## Danio rerio lage3 L antigen family member 3

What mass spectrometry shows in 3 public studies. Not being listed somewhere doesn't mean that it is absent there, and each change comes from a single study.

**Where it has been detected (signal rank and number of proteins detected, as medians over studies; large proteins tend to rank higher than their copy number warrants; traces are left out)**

* larva; #3700 of 6000 (1 study)
* PAC2 cells; #4300 of 6400 (1 study)
* larval trunk; #4600 of 6800 (1 study)